**Proximity-labelled neighbours of ATG9A compared with an ER-anchored control in green monkey COS7 cells (rows 1–194 of 388)**

COS7 cells, a fibroblast-like line from African green monkey kidney, were made to express human ATG9A fused at its cytosolic C-terminus to miniTurboID, an enzyme that biotinylates proteins within about 10 nm. ATG9A is a lipid scramblase and the only transmembrane protein of the core autophagy machinery, and it travels on its own class of small vesicles. After a 15-minute pulse of biotin, labelled proteins were captured on streptavidin beads and compared with those labelled by miniTurboID anchored at the surface of the endoplasmic reticulum.

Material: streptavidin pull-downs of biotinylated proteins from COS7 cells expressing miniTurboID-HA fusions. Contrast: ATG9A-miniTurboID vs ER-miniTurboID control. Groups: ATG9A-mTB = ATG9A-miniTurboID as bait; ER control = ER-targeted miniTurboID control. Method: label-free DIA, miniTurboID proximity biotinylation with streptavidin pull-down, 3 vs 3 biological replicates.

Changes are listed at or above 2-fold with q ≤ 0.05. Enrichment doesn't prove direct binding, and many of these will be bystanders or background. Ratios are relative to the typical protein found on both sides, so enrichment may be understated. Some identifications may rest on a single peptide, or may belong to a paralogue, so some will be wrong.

Of 4363 proteins compared, 388 were enriched.

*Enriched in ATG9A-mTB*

| Symbol | Name | Factor |
| --- | --- | --- |
| EPN2 | ENTH domain-containing protein | 110-fold |
| AP4M1 | AP-4 complex subunit mu-1 | 35-fold |
| AP4B1 | AP complex subunit beta | 27-fold |
| RUSC2 | Uncharacterized protein | 23-fold |
| WDCP | WD repeat and coiled-coil-containing protein | 23-fold |
| AGFG1 | ArfGAP with FG repeats 1 | 21-fold |
| AP4E1 | AP-4 complex subunit epsilon | 20-fold |
| AP3M2 | AP-3 complex subunit mu-2 | 18-fold |
| RAB11FIP5 | Uncharacterized protein | 18-fold |
| ZFYVE16 | FYVE-type domain-containing protein | 16-fold |
| AP3B1 | AP-3 complex subunit beta | 14-fold |
| FIG4 | SAC domain-containing protein | 13-fold |
| UHRF1BP1L | Chorein_N domain-containing protein | 13-fold |
| FAM135A | DUF676 domain-containing protein | 13-fold |
| PICALM | ENTH domain-containing protein | 13-fold |
| PIKFYVE | 1-phosphatidylinositol-3-phosphate 5-kinase | 12-fold |
| AP3S1 | AP complex subunit sigma | 12-fold |
| ITSN1 | Uncharacterized protein | 12-fold |
| AP3M1 | AP-3 complex subunit mu-1 | 11-fold |
| BLOC1S3 | Biogenesis of lysosome-related organelles complex 1 subunit 3 | 11-fold |
| VAC14 | Protein VAC14 homolog | 11-fold |
| TRIP6 | Uncharacterized protein | 11-fold |
| GRIPAP1 | GRIP1 associated protein 1 | 10-fold |
| RELCH | LisH domain-containing protein | 10-fold |
| TBC1D5 | Rab-GAP TBC domain-containing protein | 9.9-fold |
| AFTPH | Clathrin_bdg domain-containing protein | 9.9-fold |
| RABL6 | RAB, member RAS oncogene family like 6 | 9.9-fold |
| AP3D1 | AP-3 complex subunit delta | 9.3-fold |
| CLINT1 | ENTH domain-containing protein | 9-fold |
| WDR47 | Uncharacterized protein | 8.6-fold |
| VPS8 | RING-type domain-containing protein | 8.3-fold |
| ARPIN | Arpin | 8.1-fold |
| PPP1R37 | Uncharacterized protein | 7.9-fold |
| SH3BP4 | Uncharacterized protein | 7.8-fold |
| PPP1R21 | Coiled-coil domain-containing protein 128 | 7.7-fold |
| PPP4R4 | Uncharacterized protein | 7.7-fold |
| KIF16B | Kinesin-like protein KIF16B | 7.7-fold |
| SYNRG | Synergin gamma | 7.5-fold |
| EPS15L1 | Uncharacterized protein | 7.2-fold |
| HEATR5B | Uncharacterized protein | 7.1-fold |
| STX16 | t-SNARE coiled-coil homology domain-containing protein | 7-fold |
| VPS50 | Uncharacterized protein | 6.1-fold |
| PTPN23 | Uncharacterized protein | 6.1-fold |
| RAB11FIP1 | C2 domain-containing protein | 6-fold |
| RABEP1 | Uncharacterized protein | 5.9-fold |
| A0A0D9S146 | SCY1 like pseudokinase 2 | 5.8-fold |
| ITSN2 | Uncharacterized protein | 5.8-fold |
| WDR11 | Uncharacterized protein | 5.7-fold |
| TRAPPC6B | Uncharacterized protein | 5.6-fold |
| TRAPPC9 | Trafficking protein particle complex 9 | 5.6-fold |
| TNK2 | Non-specific protein-tyrosine kinase | 5.6-fold |
| VPS51 | Vacuolar protein sorting-associated protein 51 homolog | 5.6-fold |
| AHNAK | AHNAK nucleoprotein | 5.5-fold |
| NUDC | Nuclear distribution protein C homolog | 5.4-fold |
| ATG13 | Autophagy-related protein 13 | 5.4-fold |
| RALGAPA1 | Rap-GAP domain-containing protein | 5.4-fold |
| CCT7 | T-complex protein 1 subunit eta | 5.4-fold |
| SNX1 | Sorting nexin-1 | 5.2-fold |
| DENND4A | DENN domain containing 4A | 5.2-fold |
| FAM91A1 | Uncharacterized protein | 5.2-fold |
| CNOT6L | Poly(A)-specific ribonuclease | 5.1-fold |
| ULK1 | Non-specific serine/threonine protein kinase | 5-fold |
| WDR13 | Uncharacterized protein | 5-fold |
| SNX3 | Sorting nexin-3 | 5-fold |
| ARHGAP10 | Rho GTPase activating protein 10 | 5-fold |
| A0A0D9S142 | Protein kinase domain-containing protein | 4.9-fold |
| OCRL | Phosphoinositide 5-phosphatase | 4.9-fold |
| BLOC1S1 | Biogenesis of lysosome-related organelles complex 1 subunit 1 | 4.9-fold |
| PODXL | Podocalyxin | 4.8-fold |
| RAB11FIP2 | Uncharacterized protein | 4.8-fold |
| KIF13B | Uncharacterized protein | 4.8-fold |
| DEPDC7 | DEP domain containing 7 | 4.8-fold |
| UHRF1BP1 | Chorein_N domain-containing protein | 4.7-fold |
| RALGAPB | Rap-GAP domain-containing protein | 4.7-fold |
| BCAR3 | Uncharacterized protein | 4.7-fold |
| CCT5 | CCT-epsilon | 4.6-fold |
| CCT2 | CCT-beta | 4.6-fold |
| CCT6A | Chaperonin containing TCP1 subunit 6A | 4.6-fold |
| CCT4 | T-complex protein 1 subunit delta | 4.6-fold |
| SCAMP1 | Secretory carrier-associated membrane protein | 4.6-fold |
| ANKS6 | Ankyrin repeat and sterile alpha motif domain containing 6 | 4.6-fold |
| TCP1 | CCT-alpha | 4.6-fold |
| BCR | BCR activator of RhoGEF and GTPase | 4.5-fold |
| CEP85 | Uncharacterized protein | 4.4-fold |
| A0A0D9QXW5 | Cyclin N-terminal domain-containing protein | 4.4-fold |
| RB1CC1 | ATG11 domain-containing protein | 4.4-fold |
| MTMR6 | Phosphatidylinositol-3-phosphate phosphatase | 4.3-fold |
| WASHC5 | WASH complex subunit 5 | 4.3-fold |
| NOS1AP | PID domain-containing protein | 4.3-fold |
| CCDC186 | Uncharacterized protein | 4.2-fold |
| CCT3 | T-complex protein 1 subunit gamma | 4.2-fold |
| TBCK | Uncharacterized protein | 4.2-fold |
| VPS53 | Vacuolar protein sorting-associated protein 53 homolog | 4.2-fold |
| CTDSP2 | Protein-serine/threonine phosphatase | 4.2-fold |
| BICD1 | Uncharacterized protein | 4.1-fold |
| TPD52L2 | TPD52 like 2 | 4.1-fold |
| PHETA1 | PH domain-containing protein | 4.1-fold |
| PAN2 | PAN2-PAN3 deadenylation complex catalytic subunit PAN2 | 4.1-fold |
| PLSCR3 | Phospholipid scramblase | 4-fold |
| PALM | Uncharacterized protein | 4-fold |
| TUBGCP3 | Gamma-tubulin complex component | 4-fold |
| MTMR9 | Myotubularin phosphatase domain-containing protein | 4-fold |
| PLEKHG2 | Uncharacterized protein | 4-fold |
| RUFY1 | RUN and FYVE domain containing 1 | 3.9-fold |
| CCP110 | Uncharacterized protein | 3.9-fold |
| AP1S2 | Adaptor related protein complex 1 subunit sigma 2 | 3.9-fold |
| PRAG1 | Protein kinase domain-containing protein | 3.9-fold |
| NECAP1 | DUF1681 domain-containing protein | 3.9-fold |
| HAS1 | Hyaluronan synthase 1 | 3.8-fold |
| DIXDC1 | Uncharacterized protein | 3.8-fold |
| VPS37A | VPS37 C-terminal domain-containing protein | 3.8-fold |
| MTG2 | Uncharacterized protein | 3.8-fold |
| FCHO2 | F-BAR domain only protein 2 | 3.8-fold |
| CLTA | Clathrin light chain | 3.8-fold |
| DNAJC13 | J domain-containing protein | 3.8-fold |
| LMTK2 | Protein kinase domain-containing protein | 3.8-fold |
| EHBP1L1 | Uncharacterized protein | 3.8-fold |
| PACSIN2 | Uncharacterized protein | 3.8-fold |
| HAUS3 | HAUS-augmin3 domain-containing protein | 3.7-fold |
| MINK1 | Uncharacterized protein | 3.7-fold |
| OTUD7B | Ubiquitinyl hydrolase 1 | 3.7-fold |
| TECR | Very-long-chain enoyl-CoA reductase | 3.7-fold |
| KIF21A | Kinesin motor domain-containing protein | 3.7-fold |
| EPN1 | ENTH domain-containing protein | 3.7-fold |
| FAM171A1 | Uncharacterized protein | 3.7-fold |
| MAP3K11 | Mitogen-activated protein kinase kinase kinase 11 | 3.7-fold |
| GGA2 | Uncharacterized protein | 3.7-fold |
| TRAPPC11 | Trafficking protein particle complex subunit 11 | 3.7-fold |
| HIP1 | Uncharacterized protein | 3.7-fold |
| A0A0D9SDL2 | BMP-2-inducible protein kinase C-terminal domain-containing protein | 3.6-fold |
| TTC28 | Tetratricopeptide repeat domain 28 | 3.6-fold |
| DBT | Dihydrolipoamide acetyltransferase component of pyruvate dehydrogenase complex | 3.6-fold |
| CD2AP | Uncharacterized protein | 3.6-fold |
| SH3BP5 | Uncharacterized protein | 3.6-fold |
| CHPF | Hexosyltransferase | 3.6-fold |
| SHROOM3 | Uncharacterized protein | 3.6-fold |
| SMAP2 | Arf-GAP domain-containing protein | 3.5-fold |
| VIPAS39 | Spermatogenesis-defective protein 39 homolog | 3.5-fold |
| CNOT3 | Uncharacterized protein | 3.5-fold |
| BRCC3 | Lys-63-specific deubiquitinase | 3.5-fold |
| APPL1 | Uncharacterized protein | 3.5-fold |
| FKBP15 | Peptidylprolyl isomerase | 3.5-fold |
| LAMTOR1 | Late endosomal/lysosomal adaptor and MAPK and MTOR activator 1 | 3.5-fold |
| ANKS3 | SAM domain-containing protein | 3.4-fold |
| INVS | Uncharacterized protein | 3.4-fold |
| HPS5 | Hermansky-Pudlak syndrome 5 protein homolog | 3.4-fold |
| VPS52 | Vacuolar protein sorting-associated protein 52 homolog | 3.4-fold |
| RAB3IL1 | Sec2p domain-containing protein | 3.4-fold |
| KANK1 | Uncharacterized protein | 3.4-fold |
| PIK3C2A | Phosphatidylinositol-4-phosphate 3-kinase | 3.4-fold |
| GAK | Uncharacterized protein | 3.4-fold |
| CEP192 | Uncharacterized protein | 3.4-fold |
| UBA6 | UBA_e1_C domain-containing protein | 3.4-fold |
| TRAPPC10 | Uncharacterized protein | 3.4-fold |
| WASHC4 | WASH complex subunit 4 | 3.4-fold |
| TNRC6C | Trinucleotide repeat containing adaptor 6C | 3.4-fold |
| VPS45 | Uncharacterized protein | 3.4-fold |
| XPR1 | Uncharacterized protein | 3.3-fold |
| OPHN1 | Oligophrenin 1 | 3.3-fold |
| CETN3 | Uncharacterized protein | 3.3-fold |
| FNBP1L | Formin-binding protein 1-like | 3.3-fold |
| DENND4C | Uncharacterized protein | 3.3-fold |
| TSC2 | Rap-GAP domain-containing protein | 3.3-fold |
| KRT20 | IF rod domain-containing protein | 3.3-fold |
| PPL | SH3 domain-containing protein | 3.3-fold |
| SEPTIN2 | Septin | 3.2-fold |
| USP46 | USP domain-containing protein | 3.2-fold |
| VPS54 | Vacuolar protein sorting-associated protein 54 | 3.2-fold |
| WWTR1 | WW domain-containing protein | 3.2-fold |
| TXNDC9 | Thioredoxin domain containing 9 | 3.2-fold |
| DOCK9 | Dedicator of cytokinesis 9 | 3.2-fold |
| GPRIN1 | GRIN_C domain-containing protein | 3.2-fold |
| CC2D1A | C2 domain-containing protein | 3.2-fold |
| BMP2K | BMP2 inducible kinase | 3.1-fold |
| CEP152 | Uncharacterized protein | 3.1-fold |
| DNAJC6 | Uncharacterized protein | 3.1-fold |
| SNX6 | Vps5 domain-containing protein | 3.1-fold |
| RASA3 | Uncharacterized protein | 3.1-fold |
| A0A0D9QUL9 | SH3KBP1 binding protein 1 | 3.1-fold |
| CLTB | Clathrin light chain | 3.1-fold |
| NRBF2 | Nuclear receptor binding factor 2 | 3.1-fold |
| MARVELD2 | MARVEL domain-containing protein | 3-fold |
| DENND1A | UDENN domain-containing protein | 3-fold |
| C1orf198 | DUF4706 domain-containing protein | 3-fold |
| TJP3 | Tight junction protein 3 | 3-fold |
| CARD6 | CARD domain-containing protein | 3-fold |
| SYNJ1 | Phosphoinositide 5-phosphatase | 3-fold |
| MPP5 | MAGUK p55 subfamily member 5 | 3-fold |
| ARHGEF10 | DH domain-containing protein | 3-fold |
| GIGYF2 | GYF domain-containing protein | 3-fold |
| CNOT10 | CCR4-NOT transcription complex subunit 10 | 3-fold |
| DMXL2 | Uncharacterized protein | 3-fold |
| MB21D2 | Mab-21 domain-containing protein | 3-fold |
| AP1G1 | AP-1 complex subunit gamma | 3-fold |

The strongest enrichments include three subunits of the AP-4 adaptor complex (AP4M1, AP4B1, AP4E1), which sorts ATG9A at the trans-Golgi network, and its partner RUSC2, together with the PIKfyve lipid kinase complex (PIKFYVE, VAC14, FIG4) and several AP-3 subunits. Because the reference is an ER-bound enzyme, general post-Golgi and endosomal membrane proteins can also appear enriched without being specific to ATG9A vesicles.